**Adenylate cyclase type 8 (ADCY8) in Homo sapiens [P40145]**

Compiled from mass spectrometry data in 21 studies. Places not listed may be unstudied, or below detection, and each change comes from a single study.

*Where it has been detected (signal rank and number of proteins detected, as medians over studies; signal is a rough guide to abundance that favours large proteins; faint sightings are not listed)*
  hCMEC/D3 cells | no. 1200 of 3200 (1 study)
  induced neurons | no. 2500 of 6500 (2 studies, 1700 to 3200)
  prefrontal cortex | no. 2900 of 8500 (1 study)
  white matter | no. 3000 of 6900 (1 study)
  hippocampus | no. 3000 of 5300 (1 study)
  brain | no. 3000 of 5100 (1 study)
  CA1 region of hippocampus | no. 3500 of 5300 (1 study)
  cortical organoids | no. 3400 of 4900 (1 study)
  iPSC-derived neurons | no. 4200 of 7500 (2 studies, 4100 to 4300)
  U-87 MG cells | no. 3700 of 5500 (2 studies, 1600 to 5700)
  cerebral cortex | no. 3700 of 5500 (1 study)
  differentiated neural progenitor cells | no. 4000 of 5900 (1 study)

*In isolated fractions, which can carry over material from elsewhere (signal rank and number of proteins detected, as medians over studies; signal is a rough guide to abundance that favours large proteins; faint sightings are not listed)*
  brain white matter, myelin | no. 530 of 4600 (1 study)
  spinal cord, synaptoneurosomes | no. 1300 of 5500 (1 study)

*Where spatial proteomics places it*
  plasma membrane | iNeurons

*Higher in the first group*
  Ngn2-induced neurons (18 days) vs hiPSCs — human hiPSC-derived Ngn2-induced neurons vs human hiPSCs — 8.5-fold (n=2)
  day 7 of neuronal induction vs undifferentiated iPSCs — human iPSC-derived cells carrying doxycycline-inducible NGN2, cultured feeder-free — quantified only in Day 7 neurons (n=3)
  day 14 of neuronal induction vs undifferentiated iPSCs — human iPSC-derived cells carrying doxycycline-inducible NGN2, cultured feeder-free — quantified only in Day 14 neurons (n=3)
  day 3 vs day 0 of neuronal induction, 2D culture — human ReNcell neural stem cells differentiated into neurons — 4.2-fold (n=2)
  day 8 vs day 0 of neuronal induction, 2D culture — human ReNcell neural stem cells differentiated into neurons — 7.6-fold (n=2)
  day 18 vs day 0 of neuronal induction, 2D culture — human ReNcell neural stem cells differentiated into neurons — 6.9-fold (n=2)
  day 3 vs day 0 of neuronal induction, 3D culture — human ReNcell neural stem cells differentiated into neurons — 5.5-fold (n=2); this study has 2 more such comparisons
  semantic dementia vs non-demented controls — laser-microdissected grey matter of temporal cortex from human post-mortem brain — 2.2-fold (n=22)

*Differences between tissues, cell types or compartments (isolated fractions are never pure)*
  density fraction 4 (endo-lysosomal-enriched EVs) vs fraction 1 (plasma membrane-enriched EVs) — extracellular vesicles isolated by density gradient from postmortem brain tissue of individuals with Alzheimer's disease — 2.2-fold higher (n=8)